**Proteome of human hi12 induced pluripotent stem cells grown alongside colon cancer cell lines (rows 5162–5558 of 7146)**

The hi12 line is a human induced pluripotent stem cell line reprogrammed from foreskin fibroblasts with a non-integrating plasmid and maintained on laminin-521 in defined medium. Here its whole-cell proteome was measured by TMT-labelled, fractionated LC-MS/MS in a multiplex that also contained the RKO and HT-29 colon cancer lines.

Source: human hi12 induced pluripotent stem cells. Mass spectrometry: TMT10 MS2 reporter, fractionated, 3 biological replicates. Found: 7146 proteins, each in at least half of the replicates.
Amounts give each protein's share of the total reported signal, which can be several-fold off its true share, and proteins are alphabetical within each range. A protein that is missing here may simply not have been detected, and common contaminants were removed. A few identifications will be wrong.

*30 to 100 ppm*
gene	description
AAGAB	Alpha- and gamma-adaptin-binding protein p34
ABHD10	Palmitoyl-protein thioesterase ABHD10, mitochondrial
ACD	Adrenocortical dysplasia protein homolog
BSCL2	Seipin
CAMK2D	Calcium/calmodulin-dependent protein kinase type II subunit delta
CFI	Complement factor I
CHMP4C	Charged multivesicular body protein 4c
CNOT7	CCR4-NOT transcription complex subunit 7
DDT/DDTL	D-dopachrome decarboxylase
DEPDC5	GATOR1 complex protein DEPDC5
DNAJB4	DnaJ homolog subfamily B member 4
DNM3	Dynamin-3
FADS3	Fatty acid desaturase 3
FAM120B	Constitutive coactivator of peroxisome proliferator-activated receptor gamma
FLVCR1	Choline/ethanolamine transporter FLVCR1
FOXJ3	Forkhead box protein J3
GATC	Glutamyl-tRNA(Gln) amidotransferase subunit C, mitochondrial
GNS	N-acetylglucosamine-6-sulfatase
GSDMD	Gasdermin-D
JAK1	Tyrosine-protein kinase JAK1
KLHL9/KLHL13	Kelch-like protein 9
LDLRAP1	Low density lipoprotein receptor adapter protein 1
LSM7	U6 snRNA-associated Sm-like protein LSm7
MLF1	Myeloid leukemia factor 1
MRPL10	Large ribosomal subunit protein uL10m
MSI1	RNA-binding protein Musashi homolog 1
NDUFB11	NADH dehydrogenase [ubiquinone] 1 beta subcomplex subunit 11, mitochondrial
NIPSNAP2	Protein NipSnap homolog 2
NUDT4	Diphosphoinositol polyphosphate phosphohydrolase 2
PEX5	Peroxisomal targeting signal 1 receptor
POLR2D	DNA-directed RNA polymerase II subunit RPB4
POTEE/POTEF/POTEI/…	POTE ankyrin domain family member E
PTS	6-pyruvoyl tetrahydrobiopterin synthase
RAP1A	Ras-related protein Rap-1A
RNF113A	E3 ubiquitin-protein ligase RNF113A
SERPINE2	Glia-derived nexin
SLC11A2	Natural resistance-associated macrophage protein 2
SS18	Protein SSXT
TBC1D22B	TBC1 domain family member 22B
TDG	G/T mismatch-specific thymine DNA glycosylase
TMED4	Transmembrane emp24 domain-containing protein 4
TMEM192	Transmembrane protein 192
TMEM237	Transmembrane protein 237
TNFAIP8	Tumor necrosis factor alpha-induced protein 8
TRMT1L	tRNA (guanine(27)-N(2))-dimethyltransferase
TST	Thiosulfate sulfurtransferase
WIPI2	WD repeat domain phosphoinositide-interacting protein 2
ZKSCAN8	Zinc finger protein with KRAB and SCAN domains 8

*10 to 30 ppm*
gene	protein_name
AAR2	Protein AAR2 homolog
ABCD1	ATP-binding cassette sub-family D member 1
ABCD4	Lysosomal cobalamin transporter ABCD4
ACSF2	Medium-chain acyl-CoA ligase ACSF2, mitochondrial
ACSS3	Acyl-CoA synthetase short-chain family member 3, mitochondrial
ADPRS	ADP-ribosylhydrolase ARH3
AFAP1L2	Actin filament-associated protein 1-like 2
AFF1	AF4/FMR2 family member 1
AGAP3	Arf-GAP with GTPase, ANK repeat and PH domain-containing protein 3
AHCYL2	Adenosylhomocysteinase 3
AKT1	RAC-alpha serine/threonine-protein kinase
ALG13	UDP-N-acetylglucosamine transferase subunit ALG13
ALKBH2	DNA oxidative demethylase ALKBH2
AMBRA1	Activating molecule in BECN1-regulated autophagy protein 1
ANKRD40	Ankyrin repeat domain-containing protein 40
AP5Z1	AP-5 complex subunit zeta-1
APOD	Apolipoprotein D
APPL2	DCC-interacting protein 13-beta
ARHGAP26	Rho GTPase-activating protein 26
ARID4A	AT-rich interactive domain-containing protein 4A
ARL15	ADP-ribosylation factor-like protein 15
ARNT	Aryl hydrocarbon receptor nuclear translocator
ARPC1B	Actin-related protein 2/3 complex subunit 1B
ATAD2B	ATPase family AAA domain-containing protein 2B
ATG4B	Cysteine protease ATG4B
ATP5MC3/ATP5MC1/ATP5MC2	ATP synthase F(0) complex subunit C3, mitochondrial
ATXN1L	Ataxin-1-like
ATXN7L3	Ataxin-7-like protein 3
AXL	Tyrosine-protein kinase receptor UFO
AZGP1	Zinc-alpha-2-glycoprotein
B3GALT6	Beta-1,3-galactosyltransferase 6
BACC1	BPTF-associated chromatin complex component 1
BPGM	Bisphosphoglycerate mutase
BRAF	Serine/threonine-protein kinase B-raf
BRCC3	Lys-63-specific deubiquitinase BRCC36
BRSK2	Serine/threonine-protein kinase BRSK2
BTF3L4	Transcription factor BTF3 homolog 4
C5orf22	UPF0489 protein C5orf22
CA2	Carbonic anhydrase 2
CARMIL2	Capping protein, Arp2/3 and myosin-I linker protein 2
CASP2	Caspase-2
CCDC85B	Coiled-coil domain-containing protein 85B
CCNH	Cyclin-H
CCNYL1	Cyclin-Y-like protein 1
CD47	Leukocyte surface antigen CD47
CDAN1	Codanin-1
CDC42EP2	Cdc42 effector protein 2
CDCA7	Cell division cycle-associated protein 7
CDIPT	CDP-diacylglycerol--inositol 3-phosphatidyltransferase
CDPF1	Cysteine-rich DPF motif domain-containing protein 1
CEBPG	CCAAT/enhancer-binding protein gamma
CENPK	Centromere protein K
CEP44	Centrosomal protein of 44 kDa
CERK	Ceramide kinase
CHCHD6	MICOS complex subunit MIC25
CHD3	Chromodomain-helicase-DNA-binding protein 3
CHM	Rab proteins geranylgeranyltransferase component A 1
CIB1	Calcium and integrin-binding protein 1
CKS1B	Cyclin-dependent kinases regulatory subunit 1
CLASRP	CLK4-associating serine/arginine rich protein
CLP1	Polyribonucleotide 5'-hydroxyl-kinase Clp1
CLPP	ATP-dependent Clp protease proteolytic subunit, mitochondrial
CNOT6	CCR4-NOT transcription complex subunit 6
CNPY4	Protein canopy homolog 4
COPS8	COP9 signalosome complex subunit 8
COX20	Cytochrome c oxidase assembly protein COX20, mitochondrial
COX5B	Cytochrome c oxidase subunit 5B, mitochondrial
CRACR2A	EF-hand calcium-binding domain-containing protein 4B
CRELD1	Protein disulfide isomerase CRELD1
CTU1	Cytoplasmic tRNA 2-thiolation protein 1
CXorf38	Uncharacterized protein CXorf38
DBNDD1	Dysbindin domain-containing protein 1
DCAF11	DDB1- and CUL4-associated factor 11
DCTD	Deoxycytidylate deaminase
DDX59	Probable ATP-dependent RNA helicase DDX59
DEPDC1	DEP domain-containing protein 1A
DGUOK	Deoxyguanosine kinase, mitochondrial
DNAJC5	DnaJ homolog subfamily C member 5
DNASE2	Deoxyribonuclease-2-alpha
DPM3	Dolichol-phosphate mannosyltransferase subunit 3
DUS1L	tRNA-dihydrouridine(16/17) synthase [NAD(P)(+)]-like
EEF1A2	Elongation factor 1-alpha 2
EID2	EP300-interacting inhibitor of differentiation 2
ENY2	Transcription and mRNA export factor ENY2
EPDR1	Mammalian ependymin-related protein 1
ERAL1	GTPase Era, mitochondrial
FADD	FAS-associated death domain protein
FAM114A1	Protein NOXP20
FAM193B	Protein FAM193B
FAM210A	Protein FAM210A
FAR2	Fatty acyl-CoA reductase 2
FARS2	Phenylalanine--tRNA ligase, mitochondrial
FASTKD1	FAST kinase domain-containing protein 1, mitochondrial
FAU	Ubiquitin-like FUBI-ribosomal protein eS30 fusion protein
FBXL18	F-box/LRR-repeat protein 18
FBXO11	F-box only protein 11
FBXO3	F-box only protein 3
FBXW11	F-box/WD repeat-containing protein 11
FGFR1OP2	FGFR1 oncogene partner 2
FKBP7	Peptidyl-prolyl cis-trans isomerase FKBP7
FKRP	Ribitol 5-phosphate transferase FKRP
FOXP4	Forkhead box protein P4
FREM2	FRAS1-related extracellular matrix protein 2
FZR1	Fizzy-related protein homolog
GCSH	Glycine cleavage system H protein, mitochondrial
GEMIN6	Gem-associated protein 6
GGT1/GGT3P/GGT2P	Glutathione hydrolase 1 proenzyme
GNPNAT1	Glucosamine 6-phosphate N-acetyltransferase
GRK6	G protein-coupled receptor kinase 6
GSKIP	GSK3B-interacting protein
GSTZ1	Maleylacetoacetate isomerase
GTF2H4	General transcription factor IIH subunit 4
H1-0	Histone H1.0
HACD2	Very-long-chain (3R)-3-hydroxyacyl-CoA dehydratase 2
HDAC6	Protein deacetylase HDAC6
HDHD3	Haloacid dehalogenase-like hydrolase domain-containing protein 3
HIBADH	3-hydroxyisobutyrate dehydrogenase, mitochondrial
HID1	Protein HID1
HIKESHI	Protein Hikeshi
HINT2	Adenosine 5'-monophosphoramidase HINT2
HIRA	Protein HIRA
HLA-E	HLA class I histocompatibility antigen, alpha chain E
HS2ST1	Heparan sulfate 2-O-sulfotransferase 1
HSCB	Iron-sulfur cluster co-chaperone protein HscB
HSPB8	Heat shock protein beta-8
ID1	DNA-binding protein inhibitor ID-1
ID3	DNA-binding protein inhibitor ID-3
IFI30	Gamma-interferon-inducible lysosomal thiol reductase
IFT25	Intraflagellar transport protein 25 homolog
IP6K1	Inositol hexakisphosphate kinase 1
IPO13	Importin-13
IRS1	Insulin receptor substrate 1
ISCA1	Iron-sulfur cluster assembly 1 homolog, mitochondrial
KALRN	Kalirin
KANSL3	KAT8 regulatory NSL complex subunit 3
KDM6A	Lysine-specific demethylase 6A
KHNYN	Protein KHNYN
KIAA0930	Uncharacterized protein KIAA0930
KIAA2013	Uncharacterized protein KIAA2013
KIF3C	Kinesin-like protein KIF3C
KLF16	Krueppel-like factor 16
LAMTOR2	Ragulator complex protein LAMTOR2
LARP1B	La-related protein 1B
LIN37	Protein lin-37 homolog
LMAN2L	VIP36-like protein
LPL	Lipoprotein lipase
LSM1	U6 snRNA-associated Sm-like protein LSm1
LYRM7	Complex III assembly factor LYRM7
MAN2C1	Alpha-mannosidase 2C1
MAP1LC3B/MAP1LC3B2	Microtubule-associated protein 1 light chain 3 beta
MAP2	Microtubule-associated protein 2
MAP2K6	Dual specificity mitogen-activated protein kinase kinase 6
MARVELD2	MARVEL domain-containing protein 2
MAVS	Mitochondrial antiviral-signaling protein
MCRIP1	Mapk-regulated corepressor-interacting protein 1
MED25	Mediator of RNA polymerase II transcription subunit 25
MED29	Mediator of RNA polymerase II transcription subunit 29
MED31	Mediator of RNA polymerase II transcription subunit 31
MEX3B	RNA-binding protein MEX3B
MEX3D	RNA-binding protein MEX3D
MGRN1	E3 ubiquitin-protein ligase MGRN1
MGST3	Glutathione S-transferase 3, mitochondrial
MIEN1	Migration and invasion enhancer 1
MIER1	Mesoderm induction early response protein 1
MIF4GD	MIF4G domain-containing protein
MOCS2	Molybdopterin synthase catalytic subunit
MPI	Mannose-6-phosphate isomerase
MRPS12	Small ribosomal subunit protein uS12m
MRTFA	Myocardin-related transcription factor A
MTFP1	Mitochondrial fission process protein 1
MTHFSD	Methenyltetrahydrofolate synthase domain-containing protein
MYL6B	Myosin light chain 6B
N4BP2L2	NEDD4-binding protein 2-like 2
NAA30	N-alpha-acetyltransferase 30
NACA	Nascent polypeptide-associated complex subunit alpha
NCAM1	Neural cell adhesion molecule 1
NDEL1	Nuclear distribution protein nudE-like 1
NDRG2	Protein NDRG2
NDUFB7	NADH dehydrogenase [ubiquinone] 1 beta subcomplex subunit 7
NDUFB8	NADH dehydrogenase [ubiquinone] 1 beta subcomplex subunit 8, mitochondrial
NDUFS5	NADH dehydrogenase [ubiquinone] iron-sulfur protein 5
NDUFS6	NADH dehydrogenase [ubiquinone] iron-sulfur protein 6, mitochondrial
NEIL2	Endonuclease 8-like 2
NFYB	Nuclear transcription factor Y subunit beta
NHEJ1	Non-homologous end-joining factor 1
NHP2	H/ACA ribonucleoprotein complex subunit 2
NIN	Ninein
NOCT	Nocturnin
NRBP1	Nuclear receptor-binding protein
NUDT15	Nucleotide triphosphate diphosphatase NUDT15
NXT1/NXT2	NTF2-related export protein 1
OGFOD3	2-oxoglutarate and iron-dependent oxygenase domain-containing protein 3
ORM2/ORM1	Alpha-1-acid glycoprotein 2
ORMDL3	ORM1-like protein 3
OSBPL5	Oxysterol-binding protein-related protein 5
PACS2	Phosphofurin acidic cluster sorting protein 2
PAM	Peptidyl-glycine alpha-amidating monooxygenase
PDZD8	PDZ domain-containing protein 8
PECR	Peroxisomal trans-2-enoyl-CoA reductase
PHACTR2	Phosphatase and actin regulator 2
PHF12	PHD finger protein 12
PHKA1	Phosphorylase b kinase regulatory subunit alpha, skeletal muscle isoform
PHKG2	Phosphorylase b kinase gamma catalytic chain, liver/testis isoform
PHLDA3	Pleckstrin homology-like domain family A member 3
PHLDB2	Pleckstrin homology-like domain family B member 2
PIF1	ATP-dependent DNA helicase PIF1
PIGT	GPI-anchor transamidase component PIGT
PIK3C2B	Phosphatidylinositol 4-phosphate 3-kinase C2 domain-containing subunit beta
PIP5K1A	Phosphatidylinositol 4-phosphate 5-kinase type-1 alpha
PJA1	E3 ubiquitin-protein ligase Praja-1
PKMYT1	Membrane-associated tyrosine- and threonine-specific cdc2-inhibitory kinase
PLCG2	1-phosphatidylinositol 4,5-bisphosphate phosphodiesterase gamma-2
PLCH1	1-phosphatidylinositol 4,5-bisphosphate phosphodiesterase eta-1
PLEKHA3	Pleckstrin homology domain-containing family A member 3
PLIN4	Perilipin-4
PLXNB1	Plexin-B1
POLR1F	DNA-directed RNA polymerase I subunit RPA43
POLR1G	DNA-directed RNA polymerase I subunit RPA34
POLR2K	DNA-directed RNA polymerases I, II, and III subunit RPABC4
PPIL3	Peptidyl-prolyl cis-trans isomerase-like 3
PPP1R11	E3 ubiquitin-protein ligase PPP1R11
PPP2R5A	Serine/threonine-protein phosphatase 2A 56 kDa regulatory subunit alpha isoform
PPP2R5C	Serine/threonine-protein phosphatase 2A 56 kDa regulatory subunit gamma isoform
PRAF2	PRA1 family protein 2
PRKAG1	5'-AMP-activated protein kinase subunit gamma-1
PROM1	Prominin-1
PRPF38A	Pre-mRNA-splicing factor 38A
PURB	Transcriptional regulator protein Pur-beta
PUS10	tRNA pseudouridine synthase Pus10
PVR	Poliovirus receptor
PYGO2	Pygopus homolog 2
PYURF	Protein preY, mitochondrial
QSOX1	Sulfhydryl oxidase 1
RAB22A	Ras-related protein Rab-22A
RAB32	Ras-related protein Rab-32
RAB6B	Ras-related protein Rab-6B
RABGGTB	Geranylgeranyl transferase type-2 subunit beta
RALGAPA2	Ral GTPase-activating protein subunit alpha-2
RANBP6	Ran-binding protein 6
RAP2B	Ras-related protein Rap-2b
RBFA	Putative ribosome-binding factor A, mitochondrial
RBM45	RNA-binding protein 45
RECQL4	ATP-dependent DNA helicase Q4
REEP4	Receptor expression-enhancing protein 4
RFX1	MHC class II regulatory factor RFX1
RHBDD3	Rhomboid domain-containing protein 3
RHOB	Rho-related GTP-binding protein RhoB
RINT1	RAD50-interacting protein 1
RIPK2	Receptor-interacting serine/threonine-protein kinase 2
RLF	Zinc finger protein Rlf
RMI2	RecQ-mediated genome instability protein 2
RNF126	E3 ubiquitin-protein ligase RNF126
RNF167	E3 ubiquitin-protein ligase RNF167
RNF41	E3 ubiquitin-protein ligase NRDP1
RRAS	Ras-related protein R-Ras
RSAD1	Radical S-adenosyl methionine domain-containing protein 1, mitochondrial
RUFY2	RUN and FYVE domain-containing protein 2
RUNX1T1/CBFA2T3	Protein CBFA2T1
SCAMP2	Secretory carrier-associated membrane protein 2
SCAPER	S phase cyclin A-associated protein in the endoplasmic reticulum
SCARB1	Scavenger receptor class B member 1
SDC1	Syndecan-1
SDC2	Syndecan-2
SFT2D2	Vesicle transport protein SFT2B
SGPP1	Sphingosine-1-phosphate phosphatase 1
SIRT6	NAD-dependent protein deacylase sirtuin-6
SIX4	Homeobox protein SIX4
SKIL	Ski-like protein
SLC20A2	Sodium-dependent phosphate transporter 2
SLC25A20	Mitochondrial carnitine/acylcarnitine carrier protein
SLC25A25	Mitochondrial adenyl nucleotide antiporter SLC25A25
SLC25A4	ADP/ATP translocase 1
SLC26A6	Solute carrier family 26 member 6
SLC30A1	Proton-coupled zinc antiporter SLC30A1
SLC30A9	Proton-coupled zinc antiporter SLC30A9, mitochondrial
SLC38A5	Sodium-coupled neutral amino acid transporter 5
SLC6A6	Sodium- and chloride-dependent taurine transporter
SNAPIN	SNARE-associated protein Snapin
SP3	Transcription factor Sp3
SPATA20	Spermatogenesis-associated protein 20
SPCS1	Signal peptidase complex subunit 1
SPG11	Spatacsin
SQSTM1	Sequestosome-1
ST7	Suppressor of tumorigenicity 7 protein
STIL	SCL-interrupting locus protein
STK25	Serine/threonine-protein kinase 25
SYTL2	Synaptotagmin-like protein 2
TADA1	Transcriptional adapter 1
TAF9B	Transcription initiation factor TFIID subunit 9B
TARBP1	tRNA (guanosine(18)-2'-O)-methyltransferase TARBP1
TAX1BP3	Tax1-binding protein 3
TBC1D24	TBC1 domain family member 24
TCF4	Transcription factor 4
TDP2	Tyrosyl-DNA phosphodiesterase 2
TEPSIN	AP-4 complex accessory subunit Tepsin
TFB1M	Dimethyladenosine transferase 1, mitochondrial
THEM6	Protein THEM6
TIMM10B	Mitochondrial import inner membrane translocase subunit Tim10 B
TIMM29	Mitochondrial import inner membrane translocase subunit Tim29
TMCO3	Transmembrane and coiled-coil domain-containing protein 3
TMED1	Transmembrane emp24 domain-containing protein 1
TMEM245	Transmembrane protein 245
TMEM97	Sigma intracellular receptor 2
TNFRSF10B	Tumor necrosis factor receptor superfamily member 10B
TOP1MT	DNA topoisomerase I, mitochondrial
TPBG	Trophoblast glycoprotein
TRAF6	TNF receptor-associated factor 6
TRAPPC2L	Trafficking protein particle complex subunit 2-like protein
TRIM11	E3 ubiquitin-protein ligase TRIM11
TRIM36	E3 ubiquitin-protein ligase TRIM36
TSEN34	tRNA-splicing endonuclease subunit Sen34
TUBGCP5	Gamma-tubulin complex component 5
TUFT1	Tuftelin
TVP23B/TVP23C	Golgi apparatus membrane protein TVP23 homolog B
TXNL4A	Thioredoxin-like protein 4A
TYW1B/TYW1	S-adenosyl-L-methionine-dependent tRNA 4-demethylwyosine synthase TYW1B
UBAC2	Ubiquitin-associated domain-containing protein 2
UBE2D1	Ubiquitin-conjugating enzyme E2 D1
UBE2H	Ubiquitin-conjugating enzyme E2 H
UBQLN2	Ubiquilin-2
UEVLD	Ubiquitin-conjugating enzyme E2 variant 3
UVRAG	UV radiation resistance-associated gene protein
VIPAS39	Spermatogenesis-defective protein 39 homolog
VKORC1L1	vitamin-K-epoxide reductase (warfarin-sensitive)
VPS13D	Intermembrane lipid transfer protein VPS13D
VSIG10L	V-set and immunoglobulin domain-containing protein 10-like
VTI1A	Vesicle transport through interaction with t-SNAREs homolog 1A
VWA1	von Willebrand factor A domain-containing protein 1
WASHC2A	WASH complex subunit 2A
WDFY2	WD repeat and FYVE domain-containing protein 2
WDR24	GATOR2 complex protein WDR24
WDR7	WD repeat-containing protein 7
WDR73	Integrator complex assembly factor WDR73
YBEY	Endoribonuclease YbeY
YOD1	Ubiquitin thioesterase OTU1
YRDC	Threonylcarbamoyl-AMP synthase
ZBTB1	Zinc finger and BTB domain-containing protein 1
ZBTB21	Zinc finger and BTB domain-containing protein 21
ZBTB33	Transcriptional regulator Kaiso
ZC3H10	Zinc finger CCCH domain-containing protein 10
ZIC2	Zinc finger protein ZIC 2
ZNF114	Zinc finger protein 114
ZNF280D	Zinc finger protein 280D
ZNF384	Zinc finger protein 384
ZNF423	Zinc finger protein 423
ZNF512B	Zinc finger protein 512B
ZNHIT2	Zinc finger HIT domain-containing protein 2
ZRSR2/ZRSR2P1	U2 small nuclear ribonucleoprotein auxiliary factor 35 kDa subunit-related protein 2
ZYG11B	Protein zyg-11 homolog B